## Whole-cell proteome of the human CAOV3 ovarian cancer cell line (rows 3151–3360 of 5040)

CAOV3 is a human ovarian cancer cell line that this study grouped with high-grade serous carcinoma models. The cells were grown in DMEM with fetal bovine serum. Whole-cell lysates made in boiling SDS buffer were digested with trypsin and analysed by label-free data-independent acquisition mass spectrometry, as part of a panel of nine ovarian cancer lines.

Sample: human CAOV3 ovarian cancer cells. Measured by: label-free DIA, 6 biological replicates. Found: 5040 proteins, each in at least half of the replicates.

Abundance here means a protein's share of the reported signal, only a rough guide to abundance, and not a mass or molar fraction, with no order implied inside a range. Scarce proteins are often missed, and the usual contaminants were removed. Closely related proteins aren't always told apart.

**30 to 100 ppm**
symbol	name
ACOT8	Acyl-coenzyme A thioesterase 8
ACTR10	Actin-related protein 10
ACY1	Aminoacylase-1
ADAM9	Disintegrin and metalloproteinase domain-containing protein 9
ADNP	Activity-dependent neuroprotector homeobox protein
ALDH5A1	Succinate-semialdehyde dehydrogenase, mitochondrial
ANK3	Ankyrin-3
ARRB1	Beta-arrestin-1
ASH2L	Set1/Ash2 histone methyltransferase complex subunit ASH2
BCL2L1	Bcl-2-like protein 1
BCR	Breakpoint cluster region protein
BRD4	Bromodomain-containing protein 4
CAB39	Calcium-binding protein 39
CAPS	Calcyphosin
CBFB	Core-binding factor subunit beta
CCND1	G1/S-specific cyclin-D1
CDC27	Cell division cycle protein 27 homolog
CDK4	Cyclin-dependent kinase 4
CERS2	Ceramide synthase 2
CLCN7	H(+)/Cl(-) exchange transporter 7
CMAS	N-acylneuraminate cytidylyltransferase
COQ8A	Atypical kinase COQ8A, mitochondrial
CUSTOS	Protein CUSTOS
DECR2	Peroxisomal 2,4-dienoyl-CoA reductase [(3E)-enoyl-CoA-producing]
DFFA	DNA fragmentation factor subunit alpha
DNAJB12	DnaJ homolog subfamily B member 12
EFR3A	Protein EFR3 homolog A
EXOC5	Exocyst complex component 5
FAM136A	Protein FAM136A
FXR2	RNA-binding protein FXR2
GTF3C5	General transcription factor 3C polypeptide 5
HTT	Huntingtin
IFT27	Intraflagellar transport protein 27 homolog
LIG1	DNA ligase 1
MAN1B1	Endoplasmic reticulum mannosyl-oligosaccharide 1,2-alpha-mannosidase
MEOX2	Homeobox protein MOX-2
MFF	Mitochondrial fission factor
MLLT1	Protein ENL
MPZL1	Myelin protein zero-like protein 1
MROH1	Maestro heat-like repeat-containing protein family member 1
MRPS25	Small ribosomal subunit protein mS25
NDUFAB1	Acyl carrier protein, mitochondrial
NEXN	Nexilin
NIPSNAP3A	Protein NipSnap homolog 3A
NLN	Neurolysin, mitochondrial
NOB1	RNA-binding protein NOB1
NUP35	Nucleoporin NUP35
NUP62	Nuclear pore glycoprotein p62
OAS3	2'-5'-oligoadenylate synthase 3
OTULIN	Ubiquitin thioesterase otulin
PAWR	PRKC apoptosis WT1 regulator protein
PIR	Pirin
PLRG1	Pleiotropic regulator 1
POLA1	DNA polymerase alpha catalytic subunit
POLR1E	DNA-directed RNA polymerase I subunit RPA49
POLRMT	DNA-directed RNA polymerase, mitochondrial
POP4	Ribonuclease P protein subunit p29
PPP2R5C	Serine/threonine-protein phosphatase 2A 56 kDa regulatory subunit gamma isoform
PPP2R5E	Serine/threonine-protein phosphatase 2A 56 kDa regulatory subunit epsilon isoform
PREP	Prolyl endopeptidase
PRPSAP1	Phosphoribosyl pyrophosphate synthase-associated protein 1
PRSS8	Prostasin
RAB35	Ras-related protein Rab-35
RBM22	Pre-mRNA-splicing factor RBM22
RNMT	mRNA cap guanine-N(7) methyltransferase
RPS15	Small ribosomal subunit protein uS19
SDHC	Succinate dehydrogenase cytochrome b560 subunit, mitochondrial
SGSH	N-sulphoglucosamine sulphohydrolase
SHOC2	Leucine-rich repeat protein SHOC-2
SLC4A1AP	Kanadaptin
SMG8	Nonsense-mediated mRNA decay factor SMG8
SNX15	Sorting nexin-15
STX3	Syntaxin-3
SUDS3	Sin3 histone deacetylase corepressor complex component SDS3
SUPT6H	Transcription elongation factor SPT6
SVIL	Supervillin
SWAP70	Switch-associated protein 70
SYNE2	Nesprin-2
TANC1	Protein TANC1
TNFAIP2	Tumor necrosis factor alpha-induced protein 2
TRADD	Tumor necrosis factor receptor type 1-associated DEATH domain protein
TRMT1	tRNA (guanine(26)-N(2))-dimethyltransferase
TSPYL5	Testis-specific Y-encoded-like protein 5
UCK2	Uridine-cytidine kinase 2
USP24	Ubiquitin carboxyl-terminal hydrolase 24
UTRN	Utrophin
WDFY1	WD repeat and FYVE domain-containing protein 1
ZCCHC8	Zinc finger CCHC domain-containing protein 8

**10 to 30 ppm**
gene_name	protein_name
ACOT11	Acyl-coenzyme A thioesterase 11
ADAM17	Disintegrin and metalloproteinase domain-containing protein 17
ADO	2-aminoethanethiol dioxygenase
AGO2	Protein argonaute-2
AHCTF1	Protein ELYS
AKAP13	A-kinase anchor protein 13
AKAP8L	A-kinase anchor protein 8-like
ALAD	Delta-aminolevulinic acid dehydratase
ANKFY1	Rabankyrin-5
ARL6IP6	ADP-ribosylation factor-like protein 6-interacting protein 6
ASMTL	Probable bifunctional dTTP/UTP pyrophosphatase/methyltransferase protein
BABAM2	BRISC and BRCA1-A complex member 2
BAK1	Bcl-2 homologous antagonist/killer
BDH1	D-beta-hydroxybutyrate dehydrogenase, mitochondrial
BTF3	Transcription factor BTF3
CAMK2D	Calcium/calmodulin-dependent protein kinase type II subunit delta
CANT1	Soluble calcium-activated nucleotidase 1
CASP2	Caspase-2
CCDC93	Coiled-coil domain-containing protein 93
CEP170	Centrosomal protein of 170 kDa
CHLSN	Protein cholesin
CYFIP2	Cytoplasmic FMR1-interacting protein 2
DDI2	Protein DDI1 homolog 2
DST	Dystonin
DTX3L	E3 ubiquitin-protein ligase DTX3L
ECI2	Enoyl-CoA delta isomerase 2
EPB41L1	Band 4.1-like protein 1
EPS8	Epidermal growth factor receptor kinase substrate 8
ERGIC3	Endoplasmic reticulum-Golgi intermediate compartment protein 3
EXOC2	Exocyst complex component 2
FTL	Ferritin light chain
GATAD2A	Transcriptional repressor p66-alpha
GGA1	ADP-ribosylation factor-binding protein GGA1
GINS4	DNA replication complex GINS protein SLD5
GLIPR2	Golgi-associated plant pathogenesis-related protein 1
GOLIM4	Golgi integral membrane protein 4
GTF2F2	General transcription factor IIF subunit 2
HELLS	Lymphoid-specific helicase
HSP90AB4P	Putative heat shock protein HSP 90-beta 4
IFIT5	Interferon-induced protein with tetratricopeptide repeats 5
IK	Protein Red
IMP4	U3 small nucleolar ribonucleoprotein protein IMP4
IST1	IST1 homolog
JMJD6	Bifunctional arginine demethylase and lysyl-hydroxylase JMJD6
KDM2A	Lysine-specific demethylase 2A
KTI12	Protein KTI12 homolog
LARS2	Leucine--tRNA ligase, mitochondrial
LHPP	Phospholysine phosphohistidine inorganic pyrophosphate phosphatase
MBD3	Methyl-CpG-binding domain protein 3
METAP1	Methionine aminopeptidase 1
MFN2	Mitofusin-2
MME	Neprilysin
MRPL15	Large ribosomal subunit protein uL15m
MRPS15	Small ribosomal subunit protein uS15m
MTA1	Metastasis-associated protein MTA1
MTCL1	Microtubule cross-linking factor 1
MTPAP	Poly(A) RNA polymerase, mitochondrial
NAA16/NAA15	N-alpha-acetyltransferase 16, NatA auxiliary subunit
NAA30	N-alpha-acetyltransferase 30
NADSYN1	Glutamine-dependent NAD(+) synthetase
NCAPH	Condensin complex subunit 2
NECTIN2	Nectin-2
NF2	Merlin
NOL10	Nucleolar protein 10
NOL6	Nucleolar protein 6
OSBPL3	Oxysterol-binding protein-related protein 3
OSBPL8	Oxysterol-binding protein-related protein 8
PACS1	Phosphofurin acidic cluster sorting protein 1
PALM2AKAP2	PALM2-AKAP2 fusion protein
PCCB	Propionyl-CoA carboxylase beta chain, mitochondrial
PCM1	Pericentriolar material 1 protein
PIGT	GPI-anchor transamidase component PIGT
PISD	Phosphatidylserine decarboxylase proenzyme, mitochondrial
POGZ	Pogo transposable element with ZNF domain
POLD3	DNA polymerase delta subunit 3
PPM1A	Protein phosphatase 1A
PRKAR2B	cAMP-dependent protein kinase type II-beta regulatory subunit
PTP4A2/PTP4A1	Protein tyrosine phosphatase type IVA 2
QPCTL	Glutaminyl-peptide cyclotransferase-like protein
RASA1	Ras GTPase-activating protein 1
RCOR1	REST corepressor 1
RIGI	Antiviral innate immune response receptor RIG-I
RIOK3	Serine/threonine-protein kinase RIO3
ROMO1	Reactive oxygen species modulator 1
RPIA	Ribose-5-phosphate isomerase
RRM1	Ribonucleoside-diphosphate reductase large subunit
RWDD4	RWD domain-containing protein 4
SARG	Specifically androgen-regulated gene protein
SENP3	Sentrin-specific protease 3
SH3BP4	SH3 domain-binding protein 4
SHKBP1	SH3KBP1-binding protein 1
SIGMAR1	Sigma non-opioid intracellular receptor 1
SLFN11	Schlafen family member 11
SPNS1	Protein spinster homolog 1
SPRYD7	SPRY domain-containing protein 7
SRSF5	Serine/arginine-rich splicing factor 5
SRXN1	Sulfiredoxin-1
ST14	Suppressor of tumorigenicity 14 protein
STAT2	Signal transducer and activator of transcription 2
TARBP1	tRNA (guanosine(18)-2'-O)-methyltransferase TARBP1
TASOR	Protein TASOR
TATDN1	Deoxyribonuclease TATDN1
TBC1D9B	TBC1 domain family member 9B
TGFB1I1	Transforming growth factor beta-1-induced transcript 1 protein
TMBIM1	Protein lifeguard 3
TMED5	Transmembrane emp24 domain-containing protein 5
TNS3	Tensin-3
TRIP12	E3 ubiquitin-protein ligase TRIP12
TXNDC9	Thioredoxin domain-containing protein 9
UBE2J1	Ubiquitin-conjugating enzyme E2 J1
USP15	Ubiquitin carboxyl-terminal hydrolase 15
VAC14	Protein VAC14 homolog
VANGL1	Vang-like protein 1
VPS11	Vacuolar protein sorting-associated protein 11 homolog
WDR33	pre-mRNA 3' end processing protein WDR33
WDR5	WD repeat-containing protein 5
XRN1	5'-3' exoribonuclease 1
XXYLT1	Xyloside xylosyltransferase 1
ZMAT2	Zinc finger matrin-type protein 2
ZMIZ2	Zinc finger MIZ domain-containing protein 2
ZNF598	E3 ubiquitin-protein ligase ZNF598
ZNRF2	E3 ubiquitin-protein ligase ZNRF2